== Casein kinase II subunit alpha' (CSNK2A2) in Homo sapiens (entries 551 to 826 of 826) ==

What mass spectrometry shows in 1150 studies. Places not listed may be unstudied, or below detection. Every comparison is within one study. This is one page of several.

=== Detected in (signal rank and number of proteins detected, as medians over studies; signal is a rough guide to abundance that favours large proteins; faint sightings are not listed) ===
  kidney  rank 2100 of 4500 (3 studies, 2000 to 2100)
  HFFF2 cells  rank 2500 of 6700 (1 study)
  blood neutrophils  rank 1900 of 3900 (8 studies, middle half 1500 to 2300)
  HFFF-TERT fibroblasts (Homo sapiens with Vaccinia virus)  rank 2600 of 6900 (2 studies, 2400 to 2700)
  Panc-1 cells  rank 2500 of 6600 (5 studies, 1800 to 3000)
  foreskin fibroblasts  rank 2200 of 5100 (2 studies, 1800 to 2700)
  NCI-H929 cells  rank 2900 of 8500 (1 study)
  CD8+ T cells  rank 1600 of 2800 (2 studies, 1600 to 1700)
  HFFF-TERT fibroblasts  rank 2600 of 6900 (2 studies, 2400 to 2700)
  synovial fibroblasts  rank 2400 of 6000 (1 study)
  imBMEP-A cells  rank 1900 of 3500 (1 study)
  skin  rank 1900 of 3700 (7 studies, 1200 to 3200)
  neuroblastoma cells  rank 1900 of 3800 (1 study)
  mature monocyte-derived dendritic cells (Homo sapiens with human herpesvirus 2)  rank 1900 of 3800 (1 study)
  fibroblasts (Homo sapiens with Human betaherpesvirus 5)  rank 2600 of 6900 (1 study)
  high-grade glioma  rank 2100 of 4600 (1 study)
  SK-BR-3 cells  rank 2100 of 4400 (2 studies)
  colorectal tumor  rank 2500 of 6100 (3 studies, 2000 to 3000)
  NCI-H660 cells  rank 3100 of 9500 (1 study)
  AMO-1 cells  rank 2300 of 5300 (1 study)
  SNU-387 cells  rank 2500 of 6300 (2 studies, 2200 to 2800)
  substantia nigra  rank 2300 of 5000 (2 studies, 2100 to 2400)
  NBL-S cells  rank 2000 of 3900 (1 study)
  CD34+ hematopoietic stem/progenitor cells  rank 2700 of 7000 (1 study)
  HepaRG cells  rank 1600 of 2400 (1 study)
  coronary artery smooth muscle cells  rank 1900 of 3600 (2 studies, 1700 to 2100)
  lung microvascular endothelial cells  rank 2200 of 4600 (1 study)
  pancreas  rank 2500 of 6200 (3 studies, 2400 to 2900)
  colon organoids  rank 2800 of 7500 (1 study)
  OCI cells  rank 1700 of 2900 (1 study)
  KM12SM cells  rank 2600 of 6700 (1 study)
  myoblasts  rank 1900 of 3400 (1 study)
  iPSC-derived macrophages  rank 2300 of 5300 (3 studies, 1900 to 3700)
  visceral adipose tissue  rank 1500 of 2300 (1 study)
  podocytes  rank 1600 of 2400 (1 study)
  NIH:OVCAR-3 cells  rank 2300 of 4900 (1 study)
  UMRC-2 cells  rank 1600 of 2400 (1 study)
  HFFF-TERT fibroblasts (Homo sapiens with Human betaherpesvirus 5)  rank 2700 of 7000 (2 studies, 2000 to 3400)
  adipocytes  rank 2000 of 3700 (2 studies, 1800 to 2200)
  LNCaP cells  rank 2600 of 6300 (5 studies, 920 to 3200)
  CuFi-5 cells  rank 2000 of 3700 (1 study)
  kidney organoids  rank 2000 of 3800 (2 studies, 1800 to 2300)
  DKFZ-BT66 cells  rank 2500 of 5700 (1 study)
  lung tumor  rank 2500 of 5700 (4 studies, 1800 to 2700)
  pheochromocytoma cells  rank 2000 of 3600 (1 study)
  thyroid gland  rank 2100 of 4100 (2 studies, 1900 to 2300)
  hippocampus  rank 2100 of 4200 (3 studies, 1400 to 2800)
  jejunal enteroids  rank 2700 of 6700 (1 study)
  glioblastoma tumor  rank 1800 of 3100 (1 study)
  dermal fibroblasts  rank 2500 of 5700 (9 studies, middle half 2100 to 2700)
  MKN cells  rank 1600 of 2200 (1 study)
  ovarian tumor  rank 2800 of 7300 (3 studies, 2300 to 3100)
  MCF7 and T47D cells  rank 2900 of 7400 (1 study)
  epidermis of skin equivalent  rank 2000 of 3700 (1 study)
  KURAMOCHI cells  rank 2400 of 5100 (1 study)
  brain  rank 2400 of 5100 (3 studies, 2300 to 2600)
  kidney cortex  rank 2600 of 6200 (1 study)
  testis  rank 2500 of 5700 (1 study)
  ReN-derived astrocytes  rank 1600 of 2300 (1 study)
  myotubes  rank 2300 of 4800 (1 study)
  intermediate monocytes  rank 2200 of 4100 (1 study)
  dorsolateral prefrontal cortex  rank 1800 of 2800 (1 study)
  urinary bladder  rank 2300 of 4600 (1 study)
  RH36 cells  rank 2200 of 4300 (1 study)
  parietal cortex  rank 2100 of 3700 (1 study)
  activated CD4+ T cells  rank 2000 of 3400 (1 study)
  DKFZ-BT40 cells  rank 2600 of 5600 (1 study)
  GSC456 glioblastoma stem cells  rank 2900 of 7000 (1 study)
  CD8+ T cell clones  rank 1800 of 2800 (1 study)
  frontal cortex  rank 2100 of 3900 (4 studies, 990 to 2200)
  heart left ventricle  rank 2800 of 6800 (2 studies, 2800 to 2900)
  IMR-90 cells  rank 3000 of 7500 (1 study)
  coronary artery endothelial cells  rank 1900 of 3100 (3 studies, 1400 to 2000)
  KMS-34 cells  rank 2400 of 4700 (1 study)
  jejunal enterocytes  rank 2700 of 6200 (1 study)
  occipital cortex  rank 2100 of 3800 (1 study)
  intestinal epithelial cell monolayers  rank 2600 of 5500 (1 study)
  CD34+ bone marrow cells  rank 2200 of 4100 (1 study)
  prefrontal cortex  rank 3200 of 8500 (1 study)
  synovial membrane  rank 2900 of 7000 (1 study)
  pancreatic islets  rank 2700 of 5800 (2 studies, 2500 to 2800)
  germinal vesicle oocytes  rank 2700 of 6000 (1 study)
  colorectal adenoma  rank 2500 of 5200 (2 studies, 1600 to 3500)
  melanoma tumor  rank 1800 of 2700 (1 study)
  HCT-15 cells  rank 2700 of 5900 (2 studies, 1600 to 3900)
  heart  rank 2300 of 4200 (1 study)
  colon  rank 2400 of 4600 (4 studies, 2100 to 2700)
  jejunal mucosa  rank 2900 of 6400 (1 study)
  lung  rank 2700 of 5800 (5 studies, 1800 to 3600)
  bone marrow mesenchymal progenitor cells  rank 2100 of 3500 (1 study)
  cytotrophoblast progenitor cells  rank 1900 of 2900 (1 study)
  left ventricle  rank 2700 of 5600 (4 studies, 2300 to 3100)
  adipose-derived stem cells  rank 2000 of 3100 (1 study)
  prostate tumor orthograft (Homo sapiens with Mus musculus)  rank 2000 of 3000 (1 study)
  induced regulatory T cells  rank 2100 of 3500 (1 study)
  liver  rank 2500 of 4900 (15 studies, middle half 2100 to 3100)
  SK-N-SH cells (Homo sapiens with West Nile virus)  rank 2100 of 3200 (1 study)
  cardiac microtissue  rank 2100 of 3300 (1 study)
  interventricular septum  rank 2700 of 5400 (1 study)
  pericytes (Homo sapiens with Human immunodeficiency virus 1 with Severe acute respiratory syndrome coronavirus 2)  rank 3000 of 6500 (1 study)
  QH cells  rank 2200 of 3500 (1 study)
  SeAx cells  rank 2200 of 3500 (1 study)
  kidney tubulointerstitium  rank 3100 of 6800 (1 study)
  olfactory mucosa  rank 2100 of 3300 (1 study)
  pericytes (Homo sapiens with Severe acute respiratory syndrome coronavirus 2)  rank 3000 of 6500 (1 study)
  HFFF-TERT fibroblasts (Homo sapiens with human cytomegalovirus)  rank 2800 of 5800 (1 study)
  exocrine pancreas  rank 2800 of 5800 (2 studies)
  transplanted colon organoids  rank 3000 of 6700 (1 study)
  skin-derived mast cells  rank 2400 of 4100 (1 study)
  H1975 cells  rank 2100 of 3000 (1 study)
  oral squamous cell carcinoma  rank 2500 of 4600 (1 study)
  thymus  rank 2100 of 3100 (1 study)
  intestinal organoid monolayers (Homo sapiens with microbial community)  rank 3000 of 6300 (1 study)
  VCaP cells  rank 3000 of 6300 (2 studies, 2900 to 3100)
  OCI-Ly1 cells  rank 3400 of 7900 (1 study)
  kidney tubules  rank 2700 of 5000 (1 study)
  OE19 cells  rank 2200 of 3200 (1 study)
  SK-N-SH cells  rank 2200 of 3300 (1 study)
  OMM2.5 cells  rank 2200 of 3400 (1 study)
  aortic smooth muscle cells  rank 2800 of 5300 (1 study)
  paraganglioma  rank 2300 of 3500 (1 study)
  temporal lobe  rank 2400 of 3800 (1 study)
  SK-N-SH cells (Homo sapiens with Japanese encephalitis virus)  rank 2200 of 3200 (1 study)
  right atrium  rank 2800 of 5200 (2 studies, 2700 to 3000)
  RC-K8 cells  rank 3500 of 7800 (1 study)
  K029A cells  rank 3200 of 6600 (1 study)
  tonsil  rank 2800 of 5000 (1 study)
  subcutaneous adipose tissue  rank 2700 of 4800 (2 studies, 1900 to 3600)
  articular chondrocytes  rank 3400 of 7200 (1 study)
  myocardium  rank 3100 of 6000 (1 study)
  Burkitt lymphoma tumor  rank 2800 of 4900 (1 study)
  stem cell-derived islets  rank 2800 of 4700 (1 study)
  primary hepatocytes  rank 3000 of 5400 (2 studies, 2800 to 3200)
  hepatocytes  rank 2700 of 4500 (3 studies, 2500 to 3100)
  left atrium  rank 3000 of 5300 (1 study)
  head and neck squamous cell carcinoma tumor  rank 3900 of 9200 (1 study)
  PEO1 cells  rank 3300 of 6300 (1 study)
  thoracic aorta  rank 3400 of 6800 (1 study)
  breast  rank 3400 of 6600 (2 studies, 3200 to 3600)
  liver spheroids  rank 3200 of 5900 (1 study)
  anterior lens capsule  rank 3100 of 5500 (1 study)
  skeletal muscle  rank 2900 of 4900 (2 studies, 2900 to 3000)
  right atrial appendage  rank 2600 of 3900 (1 study)
  pelvis  rank 3100 of 5400 (1 study)
  THP-1 macrophages (Homo sapiens with Vaccinia virus)  rank 3600 of 7200 (1 study)
  colon goblet cells  rank 3500 of 6800 (1 study)
  451Lu cells  rank 2700 of 4000 (1 study)
  endometrium  rank 2700 of 4000 (1 study)
  metastatic pancreatic ductal adenocarcinoma tumor  rank 3700 of 7000 (1 study)
  occipital artery  rank 2900 of 4200 (1 study)
  luminal progenitor cells  rank 3400 of 5800 (1 study)
  adrenal gland  rank 3700 of 6900 (2 studies, 3600 to 3800)
  low-grade serous ovarian carcinoma cell lines  rank 3300 of 5500 (1 study)
  midbrain organoids  rank 3600 of 6300 (1 study)
  vertebra bone marrow  rank 3400 of 5400 (1 study)
  pancreatic neuroendocrine neoplasm  rank 4100 of 7000 (1 study)
  pelvis bone marrow  rank 3600 of 5500 (1 study)
  tumor  rank 3900 of 6200 (1 study)
  mammary xenograft tumor (Homo sapiens with Mus musculus)  rank 5200 of 8100 (1 study)

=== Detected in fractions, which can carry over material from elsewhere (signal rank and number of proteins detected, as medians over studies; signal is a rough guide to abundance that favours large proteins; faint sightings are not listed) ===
  HEK293 cells, nucleus  rank 87 of 1200 (1 study)
  RT4 cells, amyloid fraction  rank 190 of 1300 (1 study)
  A3.01 cells, extracellular vesicles  rank 150 of 770 (1 study)
  KE-37 cells, centrosomes  rank 370 of 3000 (1 study)
  metastatic melanoma tissue, extracellular vesicles  rank 590 of 6000 (1 study)
  virions (Zaire ebolavirus with Homo sapiens)  rank 470 of 3300 (1 study)
  MOLM-14 cells, extracellular vesicles  rank 430 of 2800 (1 study)
  OVCAR-8 cells, cell surface  rank 310 of 1300 (1 study)
  rhabdomyosarcoma cells, membranes  rank 590 of 4500 (1 study)
  pancreatic stellate cells, cell surface  rank 380 of 1800 (1 study)
  breast cancer bone metastatic cells, Dact1 condensates  rank 310 of 1100 (1 study)
  Jurkat cells, extracellular vesicles  rank 660 of 4600 (1 study)
  K562 cells, extracellular vesicles  rank 360 of 1200 (1 study)
  MIA PaCa-2 cells, membranes  rank 500 of 2300 (1 study)
  virions (Human betaherpesvirus 5 with Homo sapiens)  rank 530 of 2300 (2 studies, 360 to 690)
  HEK293 cells, chromatin  rank 820 of 4500 (1 study)
  Jurkat cells, nucleus  rank 540 of 1900 (1 study)
  cerebral cortex, microvessels  rank 980 of 6100 (1 study)
  HEK293 cells, cytosol  rank 750 of 3500 (1 study)
  NGP cells, plasma membrane  rank 950 of 5500 (1 study)
  HEK293 cells, Sarkosyl-soluble fraction  rank 740 of 3300 (1 study)
  SiHa cells, cytoplasm  rank 620 of 2200 (1 study)
  HEK293 cells, nucleoplasm  rank 930 of 4000 (1 study)
  K562 cells, NP-40-soluble fraction  rank 1100 of 5400 (1 study)
  HEK293T cells, extracellular vesicles  rank 880 of 3400 (2 studies, 700 to 1100)
  U2OS cells, microtubule-enriched residue  rank 830 of 2800 (1 study)
  iPSC-derived cardiac fibroblast matrix, decellularized extracellular matrix  rank 1200 of 5700 (1 study)
  SW480 cells, culture medium  rank 1200 of 5100 (1 study)
  naive pluripotent stem cells, chromatin  rank 1300 of 5600 (1 study)
  LAPC-4 cells, extracellular vesicles  rank 1300 of 5600 (1 study)
  HEK293T cells, REEP5-positive ER membrane vesicles  rank 1100 of 3700 (1 study)
  IMR-90 cells, insoluble fraction  rank 1500 of 7300 (1 study)
  HEK293T cells, microsomes  rank 1500 of 6400 (1 study)
  HEK293F cells, nucleus  rank 1400 of 5100 (1 study)
  cerebral cortex, synaptoneurosomes  rank 1400 of 5400 (1 study)
  fibroblasts, cytosol  rank 1600 of 6100 (1 study)
  fibroblasts, cytosol (Homo sapiens with Murine respirovirus)  rank 1600 of 5900 (1 study)
  engineered vascular tissue, ECM-enriched extract (guanidine)  rank 2100 of 7800 (1 study)
  angular gyrus, sarkosyl-insoluble fraction  rank 2200 of 7500 (1 study)

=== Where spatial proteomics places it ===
  cytosol  U2OS cells, HEK293 cells, iPSC-CMs, A549 cells
  nucleus  NCI-H1975 cells, MRC-5 cells

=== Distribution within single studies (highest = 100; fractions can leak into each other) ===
  SUM149PT cells 100, BT-20 cells 85, HCC38 cells 83, MDA-MB-157 cells 70, down to MCF7 cells 56
  RKO cells 100, induced pluripotent stem cells 64, HT-29 cells 47
  Caki-1 cells 100, ACHN cells 85, A-498 cells 75, ECRF24 cells 70, down to Caki-2 cells 39
  NB4 cells 100, HL-60 cells 94, PLB-985 cells 91, Kasumi-1 cells 91, down to MM6 cells 46
  PLC/PRF/5 cells 100, HepG2 cells 99, HuH-1 cells 88, HLE cells 87, down to SNU-387 cells 40
  NCI-H2030 cells 100, Jurkat cells 93, SK-MEL-147 cells 89, NCI-H1975 cells 83, down to MCF7 cells 31
  MIA PaCa-2 cells 100, SW1990 cells 70, AsPC-1 cells 68, Panc 10.05 cells 59, down to PANC-1 cells 56
  CaOV3 cells 100, SK-OV-3 cells 89, JHOC-5 cells 71, ES-2 cells 66, down to KURAMOCHI cells 37
  fractions of HEK293T cells: whole 100, microsomes 77, SEC61b-positive ER membrane vesicles 55

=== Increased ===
  PeS-9 (4 µM, 48 h) vs DMSO vehicle [human 22Rv1 prostate cancer cells]: 1.6× (n=3)
  osteogenic induction for 14 days vs growth medium (day 0), mock control cells [human ASC/TERT1 adipose-derived mesenchymal stem cells carrying an empty vector]: 1.6× (n=3)
  EBV infection (7 days) vs uninfected [primary B cells isolated from human peripheral blood and cultured]: 1.4× (n=3)
  SARS-CoV-2 infection (24 h) vs mock [human Calu-3 cells]: 1.3× (n=3)
  hypoxia (1% O2, 1 week) vs normoxia (21% O2) [human HEK293 wild-type cells]: 1.8× (n=3)
  TSPAN2 overexpression vs CD63 overexpression [extracellular vesicles from human HEK-293T cells]: 2× (n=3)
  MG132 vs DMSO in cysteine-free medium [human HEK293T cells]: 2× (n=4)
  HNF4A DNA-binding domain deletion vs wild type, at day 9 [hepatic progenitor cells (day 9 of differentiation) derived from human embryonic stem cells]: 1.9× (n=4)
  HNF4A SUMO consensus motif mutant (K365R, D367A) vs wild type, at day 9 [hepatic progenitor cells (day 9 of differentiation) derived from human embryonic stem cells]: 1.9× (n=4)
  HNF4A DNA-binding domain deletion vs wild type, at day 16 [immature hepatocytes (day 16 of differentiation) derived from human embryonic stem cells]: 4.2× (n=4)
  MVA infection with cytosine arabinoside (18 h) vs mock-infected [human HFFF-TERT telomerase-immortalised foreskin fibroblasts]: 1.3× (n=2)
  iPSC 201B7 vs parental dermal fibroblasts [human induced pluripotent stem cells 201B7 vs human dermal fibroblasts HDF1388 in culture]: 1.6× (n=3)
  chronic BRAF-inhibitor resistant vs parental, both DMSO-treated [human K029A melanoma cells]: 1.5× (n=3)
  differentiation day 4 (96 h) vs proliferating myoblasts (day -1) [immortalized human KM155C25 skeletal muscle satellite cells]: 1.4× (n=3)
  hepatocellular carcinoma tumor vs adjacent non-tumor tissue [liver tissue from patients with hepatocellular carcinoma]: 1.5× (n=124)
  hepatocellular carcinoma vs intrahepatic cholangiocarcinoma on normal liver [fresh-frozen tumour tissue from patients with liver or bile duct cancers]: 1.7× (n=6)
  day 18 vs day 0 of neuronal induction, 3D culture [human ReNcell neural stem cells differentiated into neurons]: 1.3× (n=2)
  differentiated vs undifferentiated, wild type [human SH-SY5Y neuroblastoma cells]: 1.6× (n=3)
  oxaliplatin vs untreated, both with OGT knockdown [human SW620 colorectal cancer cells]: 2.1× (n=3)
  temozolomide for 6 days vs untreated [human U251 glioblastoma cells under continuous temozolomide treatment]: 1.6× (n=5)

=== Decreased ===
  PRDX6 knockdown vs control siRNA [human A549 lung carcinoma cells]: 2.2× (n=3)
  PRDX6 knockdown vs control siRNA, both with 4 Gy ionizing radiation [human A549 lung carcinoma cells]: 1.8× (n=3)
  doxycycline-induced EWSR1-ERG knockdown vs untreated [human EW-3 Ewing sarcoma cells with doxycycline-inducible EWSR1-ERG shRNA]: 1.6× (n=3)
  neoplastic parenchyma vs histologically healthy acinar parenchyma [microdissected parenchymal regions of pancreas from pancreatic ductal adenocarcinoma patients]: 2.6× (n=9)
  cerebral amyloid angiopathy vs non-demented controls (Braak 0-3) [frontal cortex tissue homogenates from human donors]: 1.9× (n=5)
  CSC-enriched spheroids in serum-free 3D culture vs adherent parental cells in serum-containing medium [human HCT116 colorectal cancer cells]: 2.5× (n=3)
  day 12 of hepatogenic differentiation vs day 0 undifferentiated [human induced pluripotent stem cells undergoing hepatogenic differentiation]: 1.5× (n=4)
  day 12 of HC3X differentiation vs day 0 undifferentiated [human induced pluripotent stem cells undergoing hepatogenic differentiation]: 1.5× (n=4)
  day 20 of HC3X differentiation vs day 0 undifferentiated [human induced pluripotent stem cells undergoing hepatogenic differentiation]: 2× (n=4)
  Torin2 (24 h) vs DMSO [human HMC3 microglial cells]: 1.6× (n=3)
  50 µM mitragynine (24 h) vs DMSO vehicle [human HT-29 colorectal adenocarcinoma cells]: 1.6× (n=5)
  induced hepatocytes vs iPSCs, both control [induced hepatocytes differentiated from human iPSCs in culture vs human induced pluripotent stem cells]: 1.9× (n=5)
  day 40 neurons vs undifferentiated iPSCs [human iPSC-derived NGN2-induced glial-free excitatory neurons (igNeurons) differentiated from iPSCs]: 1.5× (n=3)
  day 60 vs day 5 of maturation, wild type [human iPSC-derived cardiomyocytes]: 2.8× (n=3)
  day 60 vs day 5 of maturation, cTnC D65A mutant [human iPSC-derived cardiomyocytes]: 3.7× (n=3)
  day 13 of differentiation vs day 0 iPSCs [human Ff-I01 iPSCs differentiated into hepatocyte-like cells in 2D culture]: 1.5× (n=3)
  day 17 of differentiation vs day 0 iPSCs [human Ff-I01 iPSCs differentiated into hepatocyte-like cells in 2D culture]: 2.5× (n=2)
  day 21 of differentiation vs day 0 iPSCs [human Ff-I01 iPSCs differentiated into hepatocyte-like cells in 2D culture]: 2.1× (n=3)
  100 nM crenolanib vs DMSO control [extracellular vesicles secreted by human MOLM-14 acute myeloid leukemia cells]: 1.8× (n=3)
  10 nM crenolanib plus 50 nM HPI-1 vs DMSO control [extracellular vesicles secreted by human MOLM-14 acute myeloid leukemia cells]: 1.5× (n=3)
  PC3 prostate cancer cells vs benign RWPE-1 cells, both in MEM [human PC3 prostate cancer cells vs human RWPE-1 benign prostate epithelial cells]: 1.6× (n=3)
  500 nM decitabine vs untreated [human SKOV3-IP1 ovarian cancer cells]: 1.5× (n=3)
  2% DMSO vs N2B27 medium without DMSO [human naive pluripotent stem cells differentiated in 2D culture toward trophectoderm]: 1.6×

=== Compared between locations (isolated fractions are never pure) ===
  density fraction 4 (endo-lysosomal-enriched EVs) vs fraction 1 (plasma membrane-enriched EVs) [extracellular vesicles isolated by density gradient from postmortem brain tissue of individuals with Alzheimer's disease]: 2.7× higher (n=8)
  density fraction 8 vs fraction 1 [extracellular vesicles isolated by density gradient from postmortem brain tissue of individuals with Alzheimer's disease]: 2.8× higher (n=5)
  isolated cerebral vessels vs bulk cortical tissue [cortical brain tissue of healthy adult humans]: 4.9× higher (n=4)
  nucleus vs cytoplasm in mock-infected cells [Homo sapiens cultured cells]: 3.6× higher (n=4)
  embryonic stem cells vs foreskin fibroblasts [Homo sapiens]: 1.5× higher (n=3)
  nuclear fraction vs cytoplasmic fraction [Homo sapiens HEK293F cells]: 1.8× higher (n=4)
  microsomes vs cell lysate [human HEK293T cells expressing cleavable epitope-tagged REEP5]: 1.3× lower (n=3)
  microsomes vs cell lysate [human HEK293T cells expressing cleavable epitope-tagged SEC61b]: 1.3× lower (n=3)
  HepG2 cells vs PH5CH hepatocytes [Homo sapiens]: 1.6× higher (n=3)
  HT-29 cells vs iPSCs [Homo sapiens]: 1.4× lower (n=3)
  neurites vs somata, wild-type ZNF804A [Homo sapiens iPSC-derived cortical neurons]: 2.1× higher (n=5)
  100,000 g pellet vs 10,000 g pellet [extracellular vesicles from conditioned medium of human Jurkat cells]: 2.2× lower (n=3)
  KURAMOCHI vs CAOV3 cells [Homo sapiens]: 2.8× lower (n=6)
  liver sinusoidal endothelial cells vs hepatocytes [Homo sapiens]: 4.4× higher (n=3)
  MCF-7 vs HEK293 cells [Homo sapiens]: 2.4× lower (n=3)
  nucleus vs whole cell input [human neural stem cells]: 1.5× higher (n=4)
  hSYN1::dTomato+ neurons vs SOX2::EGFP+ progenitors at day 40 [Homo sapiens]: 1.4× higher (n=3)
  RKO cells vs iPSCs [Homo sapiens]: 1.6× higher (n=3)
  SCC-25 cells vs HSC-6 cells [Homo sapiens]: 1.8× higher (n=3)
  small membrane-bound remnants vs cell lysate [human SW480 colorectal cancer cells]: 2.3× higher (n=3)
  small membrane-bound remnants vs cell lysate [human SW620 colorectal cancer cells]: 1.7× higher (n=3)

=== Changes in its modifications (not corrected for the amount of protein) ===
  S18 phosphorylation (P19784): 10% serum (10 min) vs untreated [human HaCaT cells]: 2.6× higher (n=4)
  Y13 phosphorylation (P19784): imatinib vs untreated in K562 [human K562 chronic myeloid leukemia cells and their imatinib-resistant derivative ImR]: 2.5× lower (n=4)